Alg1 – ALG1, chitobiosyldiphosphodolichol beta-mannosyltransferase, Drosophila melanogaster

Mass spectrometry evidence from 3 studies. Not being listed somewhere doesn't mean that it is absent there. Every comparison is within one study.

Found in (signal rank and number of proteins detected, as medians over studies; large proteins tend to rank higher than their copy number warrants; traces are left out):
* S2R+ cells: rank 2100 of 4200 (1 study)
* prepupa: rank 4400 of 6900 (1 study)

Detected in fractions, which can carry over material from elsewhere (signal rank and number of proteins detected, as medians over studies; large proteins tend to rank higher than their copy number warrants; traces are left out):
* S2 cells, lipid droplets: rank 170 of 4100 (1 study)